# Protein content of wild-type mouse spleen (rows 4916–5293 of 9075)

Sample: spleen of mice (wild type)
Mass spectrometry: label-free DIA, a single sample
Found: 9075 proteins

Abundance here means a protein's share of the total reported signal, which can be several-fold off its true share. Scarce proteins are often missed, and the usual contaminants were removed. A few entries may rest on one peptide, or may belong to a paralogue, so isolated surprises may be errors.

| rank | gene | name | share (ppm) |
| --- | --- | --- | --- |
| 4916 | Pgap1 | GPI inositol-deacylase | 13 |
| 4917 | Filip1 | Filamin-A-interacting protein 1 | 13 |
| 4918 | Pask | PAS domain-containing serine/threonine-protein kinase | 13 |
| 4919 | Tox4 | TOX high mobility group box family member 4 | 13 |
| 4920 | Bnip2 | BCL2/adenovirus E1B 19 kDa protein-interacting protein 2 | 13 |
| 4921 | Rcn2 | Reticulocalbin-2 | 13 |
| 4922 | Oxnad1 | Oxidoreductase NAD-binding domain-containing protein 1 | 13 |
| 4923 | Ttk | Dual specificity protein kinase TTK | 13 |
| 4924 | Cdh11 | Cadherin-11 | 13 |
| 4925 | Zfand2b | AN1-type zinc finger protein 2B | 13 |
| 4926 | Trmt1l | tRNA (guanine(27)-N(2))-dimethyltransferase | 13 |
| 4927 | Ssh2 | Protein phosphatase Slingshot homolog 2 | 13 |
| 4928 | Mau2 | MAU2 chromatid cohesion factor homolog | 13 |
| 4929 | Sypl1 | Synaptophysin-like protein 1 | 13 |
| 4930 | Bloc1s1 | Biogenesis of lysosome-related organelles complex 1 subunit 1 | 13 |
| 4931 | Hscb | Iron-sulfur cluster co-chaperone protein HscB | 13 |
| 4932 | Ccdc88c | Protein Daple | 13 |
| 4933 | Gde1 | Glycerophosphodiester phosphodiesterase 1 | 13 |
| 4934 | Myo1a | Unconventional myosin-Ia | 13 |
| 4935 | Lmod1 | Leiomodin-1 | 13 |
| 4936 | Mfsd3 | Major facilitator superfamily domain-containing protein 3 | 13 |
| 4937 | Cop1 | E3 ubiquitin-protein ligase COP1 | 13 |
| 4938 | Golm2 | Protein GOLM2 | 13 |
| 4939 | Tmem126b | Complex I assembly factor TMEM126B, mitochondrial | 13 |
| 4940 | Uvrag | UV radiation resistance-associated protein | 13 |
| 4941 | Klhdc4 | Kelch domain-containing protein 4 | 13 |
| 4942 | Flcn | Folliculin | 13 |
| 4943 | Timm21 | Mitochondrial import inner membrane translocase subunit Tim21 | 13 |
| 4944 | Bltp2 | Bridge-like lipid transfer protein family member 2 | 13 |
| 4945 | Calcrl | Calcitonin gene-related peptide type 1 receptor | 13 |
| 4946 | Cep250 | Centrosome-associated protein CEP250 | 13 |
| 4947 | Mipep | Mitochondrial intermediate peptidase | 13 |
| 4948 | Cdyl | Chromodomain Y-like protein | 13 |
| 4949 | Cwc25 | Pre-mRNA-splicing factor CWC25 homolog | 13 |
| 4950 | Ormdl3 | ORM1-like protein 3 | 13 |
| 4951 | Kif3a | Kinesin-like protein KIF3A | 13 |
| 4952 | Med22 | Mediator of RNA polymerase II transcription subunit 22 | 13 |
| 4953 | Itprid2 | Protein ITPRID2 | 13 |
| 4954 | Pik3ca | Phosphatidylinositol 4,5-bisphosphate 3-kinase catalytic subunit alpha isoform | 13 |
| 4955 | Smarca2 | SWI/SNF-related matrix-associated actin-dependent regulator of chromatin subfamily A member 2 | 13 |
| 4956 | Clcn7 | H(+)/Cl(-) exchange transporter 7 | 13 |
| 4957 | Rps6ka2 | Ribosomal protein S6 kinase alpha-2 | 13 |
| 4958 | Gtf3c4 | General transcription factor 3C polypeptide 4 | 13 |
| 4959 | Psd4 | PH and SEC7 domain-containing protein 4 | 13 |
| 4960 | Renbp | N-acylglucosamine 2-epimerase | 13 |
| 4961 | Rgs12 | Regulator of G-protein signaling 12 | 13 |
| 4962 | Stk38l | Serine/threonine-protein kinase 38-like | 13 |
| 4963 | Itpkc | Inositol-trisphosphate 3-kinase C | 13 |
| 4964 | Arid2 | AT-rich interactive domain-containing protein 2 | 13 |
| 4965 | Mvk | Mevalonate kinase | 13 |
| 4966 | Gaa | Lysosomal alpha-glucosidase | 13 |
| 4967 | Stk3 | Serine/threonine-protein kinase 3 | 13 |
| 4968 | Emc9 | ER membrane protein complex subunit 9 | 13 |
| 4969 | Sigmar1 | Sigma non-opioid intracellular receptor 1 | 13 |
| 4970 | Ptprm | Receptor-type tyrosine-protein phosphatase mu | 13 |
| 4971 | Pex5 | Peroxisomal targeting signal 1 receptor | 13 |
| 4972 | Rabepk | Rab9 effector protein with kelch motifs | 13 |
| 4973 | Clec6a | C-type lectin domain family 6 member A | 13 |
| 4974 | Nfkbia | NF-kappa-B inhibitor alpha | 13 |
| 4975 | Wdr48 | WD repeat-containing protein 48 | 13 |
| 4976 | Sfswap | Splicing factor, suppressor of white-apricot homolog | 13 |
| 4977 | Clcn5 | H(+)/Cl(-) exchange transporter 5 | 13 |
| 4978 | Fyttd1 | UAP56-interacting factor | 13 |
| 4979 | Gmeb2 | Glucocorticoid modulatory element-binding protein 2 | 13 |
| 4980 | Erlin1 | Erlin-1 | 13 |
| 4981 | Pi4k2b | Phosphatidylinositol 4-kinase type 2-beta | 13 |
| 4982 | Sirt7 | NAD-dependent protein deacetylase sirtuin-7 | 13 |
| 4983 | Vps33a | Vacuolar protein sorting-associated protein 33A | 13 |
| 4984 | Rbm28 | RNA-binding protein 28 | 13 |
| 4985 | Acap1 | Arf-GAP with coiled-coil, ANK repeat and PH domain-containing protein 1 | 13 |
| 4986 | Anpep | Aminopeptidase N | 13 |
| 4987 | Sirpa | Tyrosine-protein phosphatase non-receptor type substrate 1 | 13 |
| 4988 | Vcpkmt | Protein N-lysine methyltransferase METTL21D | 13 |
| 4989 | Itfg1 | T-cell immunomodulatory protein | 13 |
| 4990 | Mypn | Myopalladin | 13 |
| 4991 | Mecp2 | Methyl-CpG-binding protein 2 | 13 |
| 4992 | Aldh1l1 | Cytosolic 10-formyltetrahydrofolate dehydrogenase | 13 |
| 4993 | Igfbp7 | Insulin-like growth factor-binding protein 7 | 13 |
| 4994 | Bad | Bcl2-associated agonist of cell death | 13 |
| 4995 | Rbm43 | RNA-binding protein 43 | 13 |
| 4996 | Fcho1 | F-BAR domain only protein 1 | 13 |
| 4997 | Ncbp2 | Nuclear cap-binding protein subunit 2 | 13 |
| 4998 | Pip4k2c | Phosphatidylinositol 5-phosphate 4-kinase type-2 gamma | 13 |
| 4999 | Mmtag2 | Multiple myeloma tumor-associated protein 2 homolog | 13 |
| 5000 | Yipf3 | Protein YIPF3 | 13 |
| 5001 | Nacc1 | Nucleus accumbens-associated protein 1 | 13 |
| 5002 | Maoa | Amine oxidase [flavin-containing] A | 13 |
| 5003 | Tti2 | TELO2-interacting protein 2 | 13 |
| 5004 | Parl | Presenilin-associated rhomboid-like protein, mitochondrial | 13 |
| 5005 | Cuedc2 | CUE domain-containing protein 2 | 13 |
| 5006 | Chchd6 | MICOS complex subunit Mic25 | 13 |
| 5007 | Cyp1b1 | Cytochrome P450 1B1 | 13 |
| 5008 | Srgap1 | SLIT-ROBO Rho GTPase-activating protein 1 | 13 |
| 5009 | Cwf19l2 | CWF19-like protein 2 | 13 |
| 5010 | Vma12 | Vacuolar ATPase assembly protein VMA12 | 13 |
| 5011 | Pah | Phenylalanine-4-hydroxylase | 13 |
| 5012 | Cnih1 | Protein cornichon homolog 1 | 13 |
| 5013 | Eml3 | Echinoderm microtubule-associated protein-like 3 | 13 |
| 5014 | Ifit1 | Antiviral innate immune response effector IFIT1 | 13 |
| 5015 | Ets1 | Protein C-ets-1 | 13 |
| 5016 | Smpd4 | Sphingomyelin phosphodiesterase 4 | 13 |
| 5017 | Scyl3 | Protein-associating with the carboxyl-terminal domain of ezrin | 13 |
| 5018 | Cfd | Complement factor D | 13 |
| 5019 | Aftph | Aftiphilin | 13 |
| 5020 | Hook1 | Protein Hook homolog 1 | 13 |
| 5021 | Marchf7 | E3 ubiquitin-protein ligase MARCHF7 | 13 |
| 5022 | Rdh7 | Retinol dehydrogenase 7 | 13 |
| 5023 | Mettl21A | Protein N-lysine methyltransferase METTL21A | 13 |
| 5024 | Cmbl | Carboxymethylenebutenolidase homolog | 13 |
| 5025 | Ptrhd1 | Putative peptidyl-tRNA hydrolase PTRHD1 | 13 |
| 5026 | Sec63 | Translocation protein SEC63 homolog | 13 |
| 5027 | Kif21a | Kinesin-like protein KIF21A | 13 |
| 5028 | Cd3g | T-cell surface glycoprotein CD3 gamma chain | 13 |
| 5029 | Ercc2 | General transcription and DNA repair factor IIH helicase subunit XPD | 13 |
| 5030 | Rab6b | Ras-related protein Rab-6B | 13 |
| 5031 | Etv6 | Transcription factor ETV6 | 13 |
| 5032 | Prxl2b | Prostamide/prostaglandin F synthase | 13 |
| 5033 | Slc12a4 | Solute carrier family 12 member 4 | 13 |
| 5034 | Pcgf2 | Polycomb group RING finger protein 2 | 13 |
| 5035 | Epor | Erythropoietin receptor | 12 |
| 5036 | Syngr1 | Synaptogyrin-1 | 12 |
| 5037 | Mrps35 | Small ribosomal subunit protein mS35 | 12 |
| 5038 | Clec3b | Tetranectin | 12 |
| 5039 | Epsti1 | Epithelial-stromal interaction protein 1 | 12 |
| 5040 | Zdhhc13 | Palmitoyltransferase ZDHHC13 | 12 |
| 5041 | Polr1g | DNA-directed RNA polymerase I subunit RPA34 | 12 |
| 5042 | Cdk16 | Cyclin-dependent kinase 16 | 12 |
| 5043 | Lipt1 | Lipoyl amidotransferase LIPT1, mitochondrial | 12 |
| 5044 | Mrpl57 | Large ribosomal subunit protein mL63 | 12 |
| 5045 | Fgfr1op2 | FGFR1 oncogene partner 2 homolog | 12 |
| 5046 | Mnat1 | CDK-activating kinase assembly factor MAT1 | 12 |
| 5047 | Haus4 | HAUS augmin-like complex subunit 4 | 12 |
| 5048 | Prpf39 | Pre-mRNA-processing factor 39 | 12 |
| 5049 | Med24 | Mediator of RNA polymerase II transcription subunit 24 | 12 |
| 5050 | Slc25a23 | Mitochondrial adenyl nucleotide antiporter SLC25A23 | 12 |
| 5051 | Mitd1 | MIT domain-containing protein 1 | 12 |
| 5052 | Ankrd10 | Ankyrin repeat domain-containing protein 10 | 12 |
| 5053 | Ldhb | L-lactate dehydrogenase B chain | 12 |
| 5054 | Rbm33 | RNA-binding protein 33 | 12 |
| 5055 | Cyp51a1 | Lanosterol 14-alpha demethylase | 12 |
| 5056 | Ccdc93 | Coiled-coil domain-containing protein 93 | 12 |
| 5057 | Dcp2 | m7GpppN-mRNA hydrolase | 12 |
| 5058 | Smn1 | Survival motor neuron protein | 12 |
| 5059 | Sesn1 | Sestrin-1 | 12 |
| 5060 | Phka2 | Phosphorylase b kinase regulatory subunit alpha, liver isoform | 12 |
| 5061 | Dcxr | L-xylulose reductase | 12 |
| 5062 | Bet1 | BET1 homolog | 12 |
| 5063 | Trip6 | Thyroid receptor-interacting protein 6 | 12 |
| 5064 | Narf | Nuclear prelamin A recognition factor | 12 |
| 5065 | Wrap53 | Telomerase Cajal body protein 1 | 12 |
| 5066 | Dnajb12 | DnaJ homolog subfamily B member 12 | 12 |
| 5067 | Ap1s3 | AP-1 complex subunit sigma-3 | 12 |
| 5068 | Clp1 | Polyribonucleotide 5'-hydroxyl-kinase Clp1 | 12 |
| 5069 | Uevld | Ubiquitin-conjugating enzyme E2 variant 3 | 12 |
| 5070 | Mllt3 | Protein AF-9 | 12 |
| 5071 | Hmgn1 | Non-histone chromosomal protein HMG-14 | 12 |
| 5072 | P2rx4 | P2X purinoceptor 4 | 12 |
| 5073 | Chmp2b | Charged multivesicular body protein 2b | 12 |
| 5074 | Trmt5 | tRNA (guanine(37)-N(1))-methyltransferase | 12 |
| 5075 | Kif15 | Kinesin-like protein KIF15 | 12 |
| 5076 | Ube2q1 | Ubiquitin-conjugating enzyme E2 Q1 | 12 |
| 5077 | Taf6l | TAF6-like RNA polymerase II p300/CBP-associated factor-associated factor 65 kDa subunit 6L | 12 |
| 5078 | Hmga1 | High mobility group protein HMG-I/HMG-Y | 12 |
| 5079 | Fads3 | Fatty acid desaturase 3 | 12 |
| 5080 | Tuba8 | Tubulin alpha-8 chain | 12 |
| 5081 | Dap | Death-associated protein 1 | 12 |
| 5082 | Rnf7 | RING-box protein 2 | 12 |
| 5083 | Plin2 | Perilipin-2 | 12 |
| 5084 | Ypel5 | Protein yippee-like 5 | 12 |
| 5085 | Cactin | Splicing factor Cactin | 12 |
| 5086 | Cd79b | B-cell antigen receptor complex-associated protein beta chain | 12 |
| 5087 | Trappc2 | Trafficking protein particle complex subunit 2 | 12 |
| 5088 | Thg1l | Probable tRNA(His) guanylyltransferase | 12 |
| 5089 | Rbks | Ribokinase | 12 |
| 5090 | Rps19bp1 | Active regulator of SIRT1 | 12 |
| 5091 | Ift140 | Intraflagellar transport protein 140 homolog | 12 |
| 5092 | Dnttip1 | Deoxynucleotidyltransferase terminal-interacting protein 1 | 12 |
| 5093 | Oasl1 | 2'-5'-oligoadenylate synthase-like protein 1 | 12 |
| 5094 | Carnmt1 | Carnosine N-methyltransferase | 12 |
| 5095 | Micu2 | Calcium uptake protein 2, mitochondrial | 12 |
| 5096 | Gulp1 | PTB domain-containing engulfment adapter protein 1 | 12 |
| 5097 | Mapk8 | Mitogen-activated protein kinase 8 | 12 |
| 5098 | Deptor | DEP domain-containing mTOR-interacting protein | 12 |
| 5099 | Ttc7a | Tetratricopeptide repeat protein 7A | 12 |
| 5100 | RO60 | RNA-binding protein Ro60 | 12 |
| 5101 | Ctsl | Procathepsin L | 12 |
| 5102 | Plekhm1 | Pleckstrin homology domain-containing family M member 1 | 12 |
| 5103 | Irak4 | Interleukin-1 receptor-associated kinase 4 | 12 |
| 5104 | Rprd1a | Regulation of nuclear pre-mRNA domain-containing protein 1A | 12 |
| 5105 | Mcee | Methylmalonyl-CoA epimerase, mitochondrial | 12 |
| 5106 | Hdgfl3 | Hepatoma-derived growth factor-related protein 3 | 12 |
| 5107 | Usp34 | Ubiquitin carboxyl-terminal hydrolase 34 | 12 |
| 5108 | Crcp | DNA-directed RNA polymerase III subunit RPC9 | 12 |
| 5109 | Fxyd5 | FXYD domain-containing ion transport regulator 5 | 12 |
| 5110 | Cenpv | Centromere protein V | 12 |
| 5111 | F10 | Coagulation factor X | 12 |
| 5112 | Tiam1 | Rho guanine nucleotide exchange factor TIAM1 | 12 |
| 5113 | Txnip | Thioredoxin-interacting protein | 12 |
| 5114 | Rabggtb | Geranylgeranyl transferase type-2 subunit beta | 12 |
| 5115 | Arl6ip1 | ADP-ribosylation factor-like protein 6-interacting protein 1 | 12 |
| 5116 | Tdp2 | Tyrosyl-DNA phosphodiesterase 2 | 12 |
| 5117 | Smg9 | Nonsense-mediated mRNA decay factor SMG9 | 12 |
| 5118 | Tpcn1 | Two pore calcium channel protein 1 | 12 |
| 5119 | Aktip | AKT-interacting protein | 12 |
| 5120 | Noa1 | Nitric oxide-associated protein 1 | 12 |
| 5121 | Me1 | NADP-dependent malic enzyme | 12 |
| 5122 | Pdzk1ip1 | PDZK1-interacting protein 1 | 12 |
| 5123 | Cpeb4 | Cytoplasmic polyadenylation element-binding protein 4 | 12 |
| 5124 | Ehmt2 | Histone-lysine N-methyltransferase EHMT2 | 12 |
| 5125 | Gdpgp1 | GDP-D-glucose phosphorylase 1 | 12 |
| 5126 | Prkdc | DNA-dependent protein kinase catalytic subunit | 12 |
| 5127 | Mxra7 | Matrix-remodeling-associated protein 7 | 12 |
| 5128 | Gatb | Glutamyl-tRNA(Gln) amidotransferase subunit B, mitochondrial | 12 |
| 5129 | Derpc | Decreased expression in renal and prostate cancer protein | 12 |
| 5130 | Guf1 | Translation factor Guf1, mitochondrial | 12 |
| 5131 | Rnasel | 2-5A-dependent ribonuclease | 12 |
| 5132 | Serinc5 | Serine incorporator 5 | 12 |
| 5133 | Plod1 | Procollagen-lysine,2-oxoglutarate 5-dioxygenase 1 | 12 |
| 5134 | Mgat1 | Alpha-1,3-mannosyl-glycoprotein 2-beta-N-acetylglucosaminyltransferase | 12 |
| 5135 | Manba | Beta-mannosidase | 12 |
| 5136 | Mgat2 | Alpha-1,6-mannosyl-glycoprotein 2-beta-N-acetylglucosaminyltransferase | 12 |
| 5137 | Phlpp2 | PH domain leucine-rich repeat-containing protein phosphatase 2 | 12 |
| 5138 | Dnmt3a | DNA (cytosine-5)-methyltransferase 3A | 12 |
| 5139 | Nadk | NAD kinase | 12 |
| 5140 | Aox3 | Aldehyde oxidase 3 | 12 |
| 5141 | Taf2 | Transcription initiation factor TFIID subunit 2 | 12 |
| 5142 | Ccdc134 | Coiled-coil domain-containing protein 134 | 12 |
| 5143 | Nol9 | Polynucleotide 5'-hydroxyl-kinase NOL9 | 12 |
| 5144 | Mzt2 | Mitotic-spindle organizing protein 2 | 12 |
| 5145 | B3galt6 | Beta-1,3-galactosyltransferase 6 | 12 |
| 5146 | Arid4a | AT-rich interactive domain-containing protein 4A | 12 |
| 5147 | Gtf2h1 | General transcription factor IIH subunit 1 | 12 |
| 5148 | Ccnb1 | G2/mitotic-specific cyclin-B1 | 12 |
| 5149 | Cenpe | Centromere-associated protein E | 12 |
| 5150 | Ciao1 | Probable cytosolic iron-sulfur protein assembly protein CIAO1 | 12 |
| 5151 | Fbxo10 | F-box only protein 10 | 12 |
| 5152 | Slc30a9 | Proton-coupled zinc antiporter SLC30A9, mitochondrial | 12 |
| 5153 | Lpcat2 | Lysophosphatidylcholine acyltransferase 2 | 12 |
| 5154 | Ly6c2 | Lymphocyte antigen 6C2 | 12 |
| 5155 | Mrpl35 | Large ribosomal subunit protein bL35m | 12 |
| 5156 | Znf865 | Zinc finger protein 865 | 12 |
| 5157 | Hus1 | Checkpoint protein HUS1 | 12 |
| 5158 | Mapkap1 | Target of rapamycin complex 2 subunit MAPKAP1 | 12 |
| 5159 | Zdhhc5 | Palmitoyltransferase ZDHHC5 | 12 |
| 5160 | Rapgef2 | Rap guanine nucleotide exchange factor 2 | 12 |
| 5161 | Nox1 | NADPH oxidase 1 | 12 |
| 5162 | Slc30a7 | Zinc transporter 7 | 12 |
| 5163 | Smdt1 | Essential MCU regulator, mitochondrial | 12 |
| 5164 | Rbmx | RNA-binding motif protein, X chromosome | 12 |
| 5165 | Sgsm3 | Small G protein signaling modulator 3 | 12 |
| 5166 | Peak1 | Inactive tyrosine-protein kinase PEAK1 | 12 |
| 5167 | Slc37a2 | Glucose-6-phosphate exchanger SLC37A2 | 12 |
| 5168 | Rex1bd | Required for excision 1-B domain-containing protein | 12 |
| 5169 | Hmg20b | SWI/SNF-related matrix-associated actin-dependent regulator of chromatin subfamily E member 1-related | 12 |
| 5170 | Krit1 | Krev interaction trapped protein 1 | 12 |
| 5171 | Gas6 | Growth arrest-specific protein 6 | 12 |
| 5172 | Cog1 | Conserved oligomeric Golgi complex subunit 1 | 12 |
| 5173 | Arhgap23 | Rho GTPase-activating protein 23 | 12 |
| 5174 | Kctd9 | BTB/POZ domain-containing protein KCTD9 | 12 |
| 5175 | Haus2 | HAUS augmin-like complex subunit 2 | 12 |
| 5176 | Anapc5 | Anaphase-promoting complex subunit 5 | 12 |
| 5177 | Ubn1 | Ubinuclein-1 | 12 |
| 5178 | C1orf50 | Uncharacterized protein C1orf50 homolog | 12 |
| 5179 | Knop1 | Lysine-rich nucleolar protein 1 | 12 |
| 5180 | Cnot8 | CCR4-NOT transcription complex subunit 8 | 12 |
| 5181 | Pgap3 | GPI-specific phospholipase A2-like PGAP3 | 12 |
| 5182 | Mrpl43 | Large ribosomal subunit protein mL43 | 12 |
| 5183 | Hgs | Hepatocyte growth factor-regulated tyrosine kinase substrate | 12 |
| 5184 | Slc35f6 | Solute carrier family 35 member F6 | 12 |
| 5185 | Smim8 | Small integral membrane protein 8 | 12 |
| 5186 | Elp6 | Elongator complex protein 6 | 12 |
| 5187 | Tmlhe | Trimethyllysine dioxygenase, mitochondrial | 12 |
| 5188 | Nsd2 | Histone-lysine N-methyltransferase NSD2 | 12 |
| 5189 | Rnf170 | E3 ubiquitin-protein ligase RNF170 | 12 |
| 5190 | Gpatch11 | G patch domain-containing protein 11 | 12 |
| 5191 | Nsd3 | Histone-lysine N-methyltransferase NSD3 | 12 |
| 5192 | Thap12 | 52 kDa repressor of the inhibitor of the protein kinase | 12 |
| 5193 | Nemp1 | Nuclear envelope integral membrane protein 1 | 12 |
| 5194 | Mrps12 | Small ribosomal subunit protein uS12m | 12 |
| 5195 | Sqle | Squalene monooxygenase | 12 |
| 5196 | Dab2ip | Disabled homolog 2-interacting protein | 12 |
| 5197 | Klf3 | Krueppel-like factor 3 | 12 |
| 5198 | Cep162 | Centrosomal protein of 162 kDa | 12 |
| 5199 | Mrpl54 | Large ribosomal subunit protein mL54 | 12 |
| 5200 | Dnajc1 | DnaJ homolog subfamily C member 1 | 12 |
| 5201 | Zfand1 | AN1-type zinc finger protein 1 | 12 |
| 5202 | Phc2 | Polyhomeotic-like protein 2 | 12 |
| 5203 | Dpp9 | Dipeptidyl peptidase 9 | 12 |
| 5204 | Mrps33 | Small ribosomal subunit protein mS33 | 12 |
| 5205 | Prkci | Protein kinase C iota type | 12 |
| 5206 | Qtrt2 | Queuine tRNA-ribosyltransferase accessory subunit 2 | 12 |
| 5207 | Nfia | Nuclear factor 1 A-type | 12 |
| 5208 | Tmem120b | Transmembrane protein 120B | 12 |
| 5209 | Bora | Protein aurora borealis | 12 |
| 5210 | Ago1 | Protein argonaute-1 | 12 |
| 5211 | Dtnbp1 | Dysbindin | 12 |
| 5212 | Hspa12a | Heat shock 70 kDa protein 12A | 12 |
| 5213 | Josd1 | Josephin-1 | 12 |
| 5214 | Ercc4 | DNA repair endonuclease XPF | 12 |
| 5215 | Cnot4 | CCR4-NOT transcription complex subunit 4 | 12 |
| 5216 | Entpd7 | Ectonucleoside triphosphate diphosphohydrolase 7 | 12 |
| 5217 | Ppm1d | Protein phosphatase 1D | 12 |
| 5218 | B4gat1 | Beta-1,4-glucuronyltransferase 1 | 12 |
| 5219 | Ndufaf5 | Arginine-hydroxylase NDUFAF5, mitochondrial | 12 |
| 5220 | Zer1 | Protein zer-1 homolog | 12 |
| 5221 | Aacs | Acetoacetyl-CoA synthetase | 12 |
| 5222 | Art4 | Ecto-ADP-ribosyltransferase 4 | 11 |
| 5223 | Utp25 | U3 small nucleolar RNA-associated protein 25 homolog | 11 |
| 5224 | Pde1b | Dual specificity calcium/calmodulin-dependent 3',5'-cyclic nucleotide phosphodiesterase 1B | 11 |
| 5225 | Rexo4 | RNA exonuclease 4 | 11 |
| 5226 | Dennd4c | DENN domain-containing protein 4C | 11 |
| 5227 | Csnk1g1 | Casein kinase I isoform gamma-1 | 11 |
| 5228 | Pawr | PRKC apoptosis WT1 regulator protein | 11 |
| 5229 | Il6ra | Interleukin-6 receptor subunit alpha | 11 |
| 5230 | Ly6g | Lymphocyte antigen 6G | 11 |
| 5231 | Xylb | Xylulose kinase | 11 |
| 5232 | Top3b | DNA topoisomerase 3-beta-1 | 11 |
| 5233 | Blm | RecQ-like DNA helicase BLM | 11 |
| 5234 | Gfpt1 | Glutamine--fructose-6-phosphate aminotransferase [isomerizing] 1 | 11 |
| 5235 | Spi1 | Transcription factor PU.1 | 11 |
| 5236 | Daglb | Diacylglycerol lipase-beta | 11 |
| 5237 | Tmem258 | Dolichyl-diphosphooligosaccharide--protein glycosyltransferase subunit TMEM258 | 11 |
| 5238 | Taf9 | Transcription initiation factor TFIID subunit 9 | 11 |
| 5239 | Ireb2 | Iron-responsive element-binding protein 2 | 11 |
| 5240 | Dhdh | Trans-1,2-dihydrobenzene-1,2-diol dehydrogenase | 11 |
| 5241 | Ssbp1 | Single-stranded DNA-binding protein, mitochondrial | 11 |
| 5242 | Il1r1 | Interleukin-1 receptor type 1 | 11 |
| 5243 | Gimap6 | GTPase IMAP family member 6 | 11 |
| 5244 | Agpat5 | 1-acyl-sn-glycerol-3-phosphate acyltransferase epsilon | 11 |
| 5245 | St7l | Suppressor of tumorigenicity 7 protein-like | 11 |
| 5246 | Ralgapb | Ral GTPase-activating protein subunit beta | 11 |
| 5247 | Znf326 | DBIRD complex subunit ZNF326 | 11 |
| 5248 | Cd84 | SLAM family member 5 | 11 |
| 5249 | Prkar2a | cAMP-dependent protein kinase type II-alpha regulatory subunit | 11 |
| 5250 | Kbtbd11 | Kelch repeat and BTB domain-containing protein 11 | 11 |
| 5251 | Kdm3b | Lysine-specific demethylase 3B | 11 |
| 5252 | Spon2 | Spondin-2 | 11 |
| 5253 | Mdc1 | Mediator of DNA damage checkpoint protein 1 | 11 |
| 5254 | Trim72 | Tripartite motif-containing protein 72 | 11 |
| 5255 | Siae | Sialate O-acetylesterase | 11 |
| 5256 | Tax1bp1 | Tax1-binding protein 1 homolog | 11 |
| 5257 | Morc2a | ATPase MORC2A | 11 |
| 5258 | Acsl3 | Fatty acid CoA ligase Acsl3 | 11 |
| 5259 | Trmt10c | tRNA methyltransferase 10 homolog C | 11 |
| 5260 | Phrf1 | PHD and RING finger domain-containing protein 1 | 11 |
| 5261 | Lrrfip2 | Leucine-rich repeat flightless-interacting protein 2 | 11 |
| 5262 | Polr3c | DNA-directed RNA polymerase III subunit RPC3 | 11 |
| 5263 | Iscu | Iron-sulfur cluster assembly enzyme ISCU | 11 |
| 5264 | Fgf1 | Fibroblast growth factor 1 | 11 |
| 5265 | Kcnj5 | G protein-activated inward rectifier potassium channel 4 | 11 |
| 5266 | Kctd7 | BTB/POZ domain-containing protein KCTD7 | 11 |
| 5267 | Rnf139 | E3 ubiquitin-protein ligase RNF139 | 11 |
| 5268 | Mrpl27 | Large ribosomal subunit protein bL27m | 11 |
| 5269 | Ccnt2 | Cyclin-T2 | 11 |
| 5270 | Iap | IgE-binding protein | 11 |
| 5271 | Ark2n | Protein ARK2N | 11 |
| 5272 | Mtnd1 | NADH-ubiquinone oxidoreductase chain 1 | 11 |
| 5273 | Dennd3 | DENN domain-containing protein 3 | 11 |
| 5274 | Olfm4 | Olfactomedin-4 | 11 |
| 5275 | Heatr6 | HEAT repeat-containing protein 6 | 11 |
| 5276 | Setd7 | Histone-lysine N-methyltransferase SETD7 | 11 |
| 5277 | Slamf7 | SLAM family member 7 | 11 |
| 5278 | Nsmce1 | Non-structural maintenance of chromosomes element 1 homolog | 11 |
| 5279 | Dusp11 | RNA/RNP complex-1-interacting phosphatase | 11 |
| 5280 | Plin4 | Perilipin-4 | 11 |
| 5281 | Reep3 | Receptor expression-enhancing protein 3 | 11 |
| 5282 | Gbe1 | 1,4-alpha-glucan-branching enzyme | 11 |
| 5283 | Ccdc86 | Coiled-coil domain-containing protein 86 | 11 |
| 5284 | Rbm4 | RNA-binding protein 4 | 11 |
| 5285 | Rusf1 | RUS family member 1 | 11 |
| 5286 | Rtn1 | Reticulon-1 | 11 |
| 5287 | Wdr46 | WD repeat-containing protein 46 | 11 |
| 5288 | Foxo1 | Forkhead box protein O1 | 11 |
| 5289 | Keap1 | Kelch-like ECH-associated protein 1 | 11 |
| 5290 | Tfdp1 | Transcription factor Dp-1 | 11 |
| 5291 | Donson | Protein downstream neighbor of Son | 11 |
| 5292 | Kat5 | Histone acetyltransferase KAT5 | 11 |
| 5293 | Sdf2 | Stromal cell-derived factor 2 | 11 |